Mitochondrial Rho GTPase 1 (RHOT1), Gallus gallus

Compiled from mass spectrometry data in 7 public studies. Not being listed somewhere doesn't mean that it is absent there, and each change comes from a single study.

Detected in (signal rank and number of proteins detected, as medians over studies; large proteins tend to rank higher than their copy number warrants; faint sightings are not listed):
  liver | no. 1500 of 5300 (1 study)
  brain | no. 1800 of 6300 (1 study)
  chondrogenic micromass culture | no. 2200 of 5900 (1 study)
  DF-1 cells (Gallus gallus with Infectious bursal disease virus) | no. 1800 of 2900 (1 study)
  DF-1 cells | no. 1800 of 2800 (1 study)
  midbrain | no. 2700 of 5800 (1 study)
  DT40 cells | no. 2700 of 5100 (2 studies, 2400 to 3000)